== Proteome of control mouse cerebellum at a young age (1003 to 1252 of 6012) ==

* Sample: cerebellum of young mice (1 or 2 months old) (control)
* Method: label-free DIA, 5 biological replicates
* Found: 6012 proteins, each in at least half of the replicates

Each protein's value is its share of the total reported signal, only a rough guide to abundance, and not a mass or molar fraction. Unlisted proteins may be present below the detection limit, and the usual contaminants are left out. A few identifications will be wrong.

* Rpl17, Large ribosomal subunit protein uL22 [0.014%]
* Nos1, Nitric oxide synthase 1 [0.014%]
* Gphn, Gephyrin [0.014%]
* Pi4ka, Phosphatidylinositol 4-kinase alpha [0.014%]
* Gng12, Guanine nucleotide-binding protein G(I)/G(S)/G(O) subunit gamma-12 [0.014%]
* Mtch1, Mitochondrial carrier homolog 1 [0.014%]
* Tns3, Tensin-3 [0.014%]
* Ctbp2, C-terminal-binding protein 2 [0.014%]
* Prpf8, Pre-mRNA-processing-splicing factor 8 [0.014%]
* Ap1m1, AP-1 complex subunit mu-1 [0.014%]
* Gpr158, Metabotropic glycine receptor [0.014%]
* Acadvl, Very long-chain specific acyl-CoA dehydrogenase, mitochondrial [0.014%]
* Ap3m2, AP-3 complex subunit mu-2 [0.014%]
* Bag6, Large proline-rich protein BAG6 [0.014%]
* Slc12a2, Solute carrier family 12 member 2 [0.014%]
* Apoa2, Apolipoprotein A-II [0.014%]
* Fkbp2, Peptidyl-prolyl cis-trans isomerase FKBP2 [0.014%]
* Gk, Glycerol kinase [0.014%]
* Glod4, Glyoxalase domain-containing protein 4 [0.014%]
* Apex1, DNA repair nuclease/redox regulator APEX1 [0.014%]
* Lsamp, Limbic system-associated membrane protein [0.014%]
* Lancl1, Glutathione S-transferase LANCL1 [0.014%]
* Nars1, Asparagine--tRNA ligase, cytoplasmic [0.014%]
* Ephx1, Epoxide hydrolase 1 [0.014%]
* Prpsap2, Phosphoribosyl pyrophosphate synthase-associated protein 2 [0.014%]
* Lamtor3, Ragulator complex protein LAMTOR3 [0.014%]
* Mapre1, Microtubule-associated protein RP/EB family member 1 [0.014%]
* Nif3l1, NIF3-like protein 1 [0.014%]
* Fahd1, Oxaloacetate tautomerase FAHD1, mitochondrial [0.014%]
* Cplx1, Complexin-1 [0.014%]
* Etfdh, Electron transfer flavoprotein-ubiquinone oxidoreductase, mitochondrial [0.014%]
* Apoo, MICOS complex subunit Mic26 [0.014%]
* Ndufa7, NADH dehydrogenase [ubiquinone] 1 alpha subcomplex subunit 7 [0.014%]
* Mtdh, Protein LYRIC [0.014%]
* Rbm3, RNA-binding protein 3 [0.014%]
* Sfxn1, Sideroflexin-1 [0.014%]
* Pls3, Plastin-3 [0.014%]
* Ncan, Neurocan core protein [0.014%]
* Mobp, Myelin-associated oligodendrocyte basic protein [0.014%]
* Trappc3, Trafficking protein particle complex subunit 3 [0.014%]
* Fahd2a, Oxaloacetate tautomerase Fahd2a, mitochondrial [0.014%]
* Ampd2, AMP deaminase 2 [0.014%]
* Snap47, Synaptosomal-associated protein 47 [0.014%]
* Lonp1, Lon protease homolog, mitochondrial [0.014%]
* Cacnb4, Voltage-dependent L-type calcium channel subunit beta-4 [0.013%]
* Fah, Fumarylacetoacetase [0.013%]
* Map4, Microtubule-associated protein 4 [0.013%]
* Eef1d, Elongation factor 1-delta [0.013%]
* Mon2, Protein MON2 homolog [0.013%]
* Lman2, Vesicular integral-membrane protein VIP36 [0.013%]
* Ilf3, Interleukin enhancer-binding factor 3 [0.013%]
* Sf3b1, Splicing factor 3B subunit 1 [0.013%]
* Arl6ip5, PRA1 family protein 3 [0.013%]
* Myh9, Myosin-9 [0.013%]
* Rheb, GTP-binding protein Rheb [0.013%]
* Cops6, COP9 signalosome complex subunit 6 [0.013%]
* Snrnp70, U1 small nuclear ribonucleoprotein 70 kDa [0.013%]
* Atp5f1d, ATP synthase F(1) complex subunit delta, mitochondrial [0.013%]
* Psph, Phosphoserine phosphatase [0.013%]
* Eps15, Epidermal growth factor receptor substrate 15 [0.013%]
* Pcyt2, Ethanolamine-phosphate cytidylyltransferase [0.013%]
* Eif4a2, Eukaryotic initiation factor 4A-II [0.013%]
* Ggps1, Geranylgeranyl pyrophosphate synthase [0.013%]
* Tom1l2, TOM1-like protein 2 [0.013%]
* Gabrb2, Gamma-aminobutyric acid receptor subunit beta-2 [0.013%]
* Clasp2, CLIP-associating protein 2 [0.013%]
* Anp32b, Acidic leucine-rich nuclear phosphoprotein 32 family member B [0.013%]
* Psmb5, Proteasome subunit beta type-5 [0.013%]
* Alyref, THO complex subunit 4 [0.013%]
* Ivd, Isovaleryl-CoA dehydrogenase, mitochondrial [0.013%]
* Atl1, Atlastin-1 [0.013%]
* Wdr48, WD repeat-containing protein 48 [0.013%]
* Farsb, Phenylalanine--tRNA ligase beta subunit [0.013%]
* Scn2a, Sodium channel protein type 2 subunit alpha [0.013%]
* Celf4, CUGBP Elav-like family member 4 [0.013%]
* Gnb5, Guanine nucleotide-binding protein subunit beta-5 [0.013%]
* Casp6, Caspase-6 [0.013%]
* Pnp, Purine nucleoside phosphorylase [0.013%]
* Akr7a2, Aflatoxin B1 aldehyde reductase member 2 [0.013%]
* Kif5b, Kinesin-1 heavy chain [0.013%]
* Gabra1, Gamma-aminobutyric acid receptor subunit alpha-1 [0.013%]
* Fgf1, Fibroblast growth factor 1 [0.013%]
* Psmb7, Proteasome subunit beta type-7 [0.013%]
* Arhgap26, Rho GTPase-activating protein 26 [0.013%]
* Psmc3, 26S proteasome regulatory subunit 6A [0.013%]
* Slc1a6, Excitatory amino acid transporter 4 [0.013%]
* Rpl9, Large ribosomal subunit protein uL6 [0.013%]
* Igsf21, Immunoglobulin superfamily member 21 [0.013%]
* Gmps, GMP synthase [glutamine-hydrolyzing] [0.013%]
* Kcnc3, Voltage-gated potassium channel KCNC3 [0.013%]
* Micos13, MICOS complex subunit MIC13 [0.013%]
* Hspb1, Heat shock protein beta-1 [0.013%]
* Comt, Catechol O-methyltransferase [0.013%]
* Mcts1, Malignant T-cell-amplified sequence 1 [0.013%]
* Aifm1, Apoptosis-inducing factor 1, mitochondrial [0.013%]
* Rps6ka5, Ribosomal protein S6 kinase alpha-5 [0.013%]
* Tprg1l, Tumor protein p63-regulated gene 1-like protein [0.013%]
* Hibadh, 3-hydroxyisobutyrate dehydrogenase, mitochondrial [0.013%]
* Mpc2, Mitochondrial pyruvate carrier 2 [0.013%]
* Psmd12, 26S proteasome non-ATPase regulatory subunit 12 [0.013%]
* Vars1, Valine--tRNA ligase [0.013%]
* Gnpda2, Glucosamine-6-phosphate deaminase 2 [0.012%]
* Slc6a11, Sodium- and chloride-dependent GABA transporter 3 [0.012%]
* Tecpr1, Tectonin beta-propeller repeat-containing protein 1 [0.012%]
* Hras, GTPase HRas [0.012%]
* Vps26b, Vacuolar protein sorting-associated protein 26B [0.012%]
* Fxr1, RNA-binding protein FXR1 [0.012%]
* Rps6ka1, Ribosomal protein S6 kinase alpha-1 [0.012%]
* Dhrs1, Dehydrogenase/reductase SDR family member 1 [0.012%]
* Actr3b, Actin-related protein 3B [0.012%]
* Caprin1, Caprin-1 [0.012%]
* Camk1, Calcium/calmodulin-dependent protein kinase type 1 [0.012%]
* Pbrm1, Protein polybromo-1 [0.012%]
* Anxa7, Annexin A7 [0.012%]
* Gpm6b, Neuronal membrane glycoprotein M6-b [0.012%]
* Ociad1, OCIA domain-containing protein 1 [0.012%]
* Ufm1, Ubiquitin-fold modifier 1 [0.012%]
* H1-0, Histone H1.0 [0.012%]
* Elmo1, Engulfment and cell motility protein 1 [0.012%]
* Chl1, Neural cell adhesion molecule L1-like protein [0.012%]
* Crk, Adapter molecule crk [0.012%]
* Rnh1, Ribonuclease inhibitor [0.012%]
* Sacm1l, Phosphatidylinositol-3-phosphatase SAC1 [0.012%]
* Paip1, Polyadenylate-binding protein-interacting protein 1 [0.012%]
* Ensa, Alpha-endosulfine [0.012%]
* Hnrnpll, Heterogeneous nuclear ribonucleoprotein L-like [0.012%]
* Hnrnpa1, Heterogeneous nuclear ribonucleoprotein A1 [0.012%]
* Usp7, Ubiquitin carboxyl-terminal hydrolase 7 [0.012%]
* Ptbp2, Polypyrimidine tract-binding protein 2 [0.012%]
* Rdx, Radixin [0.012%]
* Esd, S-formylglutathione hydrolase [0.012%]
* Afg3l2, Mitochondrial inner membrane m-AAA protease component AFG3L2 [0.012%]
* Fech, Ferrochelatase, mitochondrial [0.012%]
* Txnrd1, Thioredoxin reductase 1, cytoplasmic [0.012%]
* Gad1, Glutamate decarboxylase 1 [0.012%]
* Aplp2, Amyloid beta precursor like protein 2 [0.012%]
* Ncam2, Neural cell adhesion molecule 2 [0.012%]
* Ndufa11, NADH dehydrogenase [ubiquinone] 1 alpha subcomplex subunit 11 [0.012%]
* Snx2, Sorting nexin-2 [0.012%]
* Rpl23, Large ribosomal subunit protein uL14 [0.012%]
* Drap1, Dr1-associated corepressor [0.012%]
* Alad, Delta-aminolevulinic acid dehydratase [0.012%]
* Pak1, Serine/threonine-protein kinase PAK 1 [0.012%]
* Vamp2, Vesicle-associated membrane protein 2 [0.012%]
* Selenom, Selenoprotein M [0.012%]
* Trim3, Tripartite motif-containing protein 3 [0.012%]
* Wdr82, WD repeat-containing protein 82 [0.012%]
* Psmc6, 26S proteasome regulatory subunit 10B [0.012%]
* Psmd14, 26S proteasome non-ATPase regulatory subunit 14 [0.012%]
* Csnk2b, Casein kinase II subunit beta [0.012%]
* Grb2, Growth factor receptor-bound protein 2 [0.012%]
* Ralyl, RNA-binding Raly-like protein [0.012%]
* Rpl15, Large ribosomal subunit protein eL15 [0.012%]
* Sumo1, Small ubiquitin-related modifier 1 [0.012%]
* Pclo, Protein piccolo [0.012%]
* Hycc2, Hyccin 2 [0.012%]
* Myo18a, Unconventional myosin-XVIIIa [0.012%]
* Me3, NADP-dependent malic enzyme, mitochondrial [0.012%]
* Vcl, Vinculin [0.012%]
* Slc6a1, Sodium- and chloride-dependent GABA transporter 1 [0.012%]
* Pex5l, PEX5-related protein [0.012%]
* Cd9, CD9 antigen [0.012%]
* Pfdn1, Prefoldin subunit 1 [0.012%]
* Padi2, Protein-arginine deiminase type-2 [0.012%]
* Sms, Spermine synthase [0.012%]
* Stx12, Syntaxin-12 [0.012%]
* Coa3, Cytochrome c oxidase assembly factor 3 homolog, mitochondrial [0.012%]
* Dpp3, Dipeptidyl peptidase 3 [0.012%]
* Cyb5r3, NADH-cytochrome b5 reductase 3 [0.012%]
* Psma2, Proteasome subunit alpha type-2 [0.012%]
* Lsm2, U6 snRNA-associated Sm-like protein LSm2 [0.012%]
* Strap, Serine-threonine kinase receptor-associated protein [0.012%]
* Gnas, Guanine nucleotide-binding protein G(s) subunit alpha isoforms short [0.012%]
* Slc25a1, Tricarboxylate transport protein, mitochondrial [0.012%]
* Camk2a, Calcium/calmodulin-dependent protein kinase type II subunit alpha [0.012%]
* Camk2g, Calcium/calmodulin-dependent protein kinase type II subunit gamma [0.012%]
* Cttn, Src substrate cortactin [0.012%]
* Acsf2, Medium-chain acyl-CoA ligase ACSF2, mitochondrial [0.012%]
* Psmb2, Proteasome subunit beta type-2 [0.012%]
* Ppp2r5b, Serine/threonine-protein phosphatase 2A 56 kDa regulatory subunit beta isoform [0.012%]
* Nup210, Nuclear pore membrane glycoprotein 210 [0.012%]
* Prep, Prolyl endopeptidase [0.012%]
* Tsn, Translin [0.012%]
* Mat2a, S-adenosylmethionine synthase isoform type-2 [0.012%]
* Sugt1, Protein SGT1 homolog [0.012%]
* Preb, Guanine nucleotide-exchange factor SEC12 [0.012%]
* Hsd11b1, 11-beta-hydroxysteroid dehydrogenase 1 [0.012%]
* Uba2, SUMO-activating enzyme subunit 2 [0.012%]
* Pts, 6-pyruvoyl tetrahydrobiopterin synthase [0.012%]
* Oplah, 5-oxoprolinase [0.012%]
* Chchd3, MICOS complex subunit Mic19 [0.012%]
* Plpbp, Pyridoxal phosphate homeostasis protein [0.012%]
* Cpsf7, Cleavage and polyadenylation specificity factor subunit 7 [0.012%]
* Pgls, 6-phosphogluconolactonase [0.012%]
* Cacna2d1, Voltage-dependent calcium channel subunit alpha-2/delta-1 [0.012%]
* Ppp5c, Serine/threonine-protein phosphatase 5 [0.012%]
* Suclg2, Succinate--CoA ligase [GDP-forming] subunit beta, mitochondrial [0.012%]
* Hcfc1, Host cell factor 1 [0.012%]
* Wasl, Actin nucleation-promoting factor WASL [0.012%]
* Bola2, BolA-like protein 2 [0.012%]
* Rnpep, Aminopeptidase B [0.012%]
* Ndufs8, NADH dehydrogenase [ubiquinone] iron-sulfur protein 8, mitochondrial [0.012%]
* Aspa, Aspartoacylase [0.012%]
* Hmga1, High mobility group protein HMG-I/HMG-Y [0.011%]
* Actn1, Alpha-actinin-1 [0.011%]
* Rufy3, Protein RUFY3 [0.011%]
* Safb, Scaffold attachment factor B1 [0.011%]
* Agpat1, 1-acyl-sn-glycerol-3-phosphate acyltransferase alpha [0.011%]
* Cyb5b, Cytochrome b5 type B [0.011%]
* Ado, 2-aminoethanethiol dioxygenase [0.011%]
* Dazap1, DAZ-associated protein 1 [0.011%]
* Fsd1, Fibronectin type III and SPRY domain-containing protein 1 [0.011%]
* Cntfr, Ciliary neurotrophic factor receptor subunit alpha [0.011%]
* Abcf2, ATP-binding cassette sub-family F member 2 [0.011%]
* Dtna, Dystrobrevin alpha [0.011%]
* Tmem266, Transmembrane protein 266 [0.011%]
* Klc1, Kinesin light chain 1 [0.011%]
* Prkar1b, cAMP-dependent protein kinase type I-beta regulatory subunit [0.011%]
* Rbmxl1, RNA binding motif protein, X-linked-like-1 [0.011%]
* Rps2, Small ribosomal subunit protein uS5 [0.011%]
* Myh14, Myosin-14 [0.011%]
* Dip2b, Disco-interacting protein 2 homolog B [0.011%]
* Baiap2, BAR/IMD domain-containing adapter protein 2 [0.011%]
* Trim2, Tripartite motif-containing protein 2 [0.011%]
* Lypla2, Acyl-protein thioesterase 2 [0.011%]
* Lsm7, U6 snRNA-associated Sm-like protein LSm7 [0.011%]
* Ppp1r9b, Neurabin-2 [0.011%]
* Smarcc2, SWI/SNF complex subunit SMARCC2 [0.011%]
* Timm13, Mitochondrial import inner membrane translocase subunit Tim13 [0.011%]
* Ndufa2, NADH dehydrogenase [ubiquinone] 1 alpha subcomplex subunit 2 [0.011%]
* Spock2, Testican-2 [0.011%]
* Sec31a, Protein transport protein Sec31A [0.011%]
* Sgip1, SH3-containing GRB2-like protein 3-interacting protein 1 [0.011%]
* Aldh7a1, Alpha-aminoadipic semialdehyde dehydrogenase [0.011%]
* Fbxo2, F-box only protein 2 [0.011%]
* Erlin2, Erlin-2 [0.011%]
* Rpl26, Large ribosomal subunit protein uL24 [0.011%]
* Lsm8, U6 snRNA-associated Sm-like protein LSm8 [0.011%]
* Slc7a5, Large neutral amino acids transporter small subunit 1 [0.011%]
* Snw1, SNW domain-containing protein 1 [0.011%]
* Ak2, Adenylate kinase 2, mitochondrial [0.011%]
* Ctsb, Cathepsin B [0.011%]
* Syt12, Synaptotagmin-12 [0.011%]
* Tsfm, Elongation factor Ts, mitochondrial [0.011%]
* Gabrg2, Gamma-aminobutyric acid receptor subunit gamma-2 [0.011%]
* Lgi3, Leucine-rich repeat LGI family member 3 [0.011%]
* Ipo7, Importin-7 [0.011%]
* Rgs7, Regulator of G-protein signaling 7 [0.011%]
* Slc25a25, Mitochondrial adenyl nucleotide antiporter SLC25A25 [0.011%]
* Shank2, SH3 and multiple ankyrin repeat domains protein 2 [0.011%]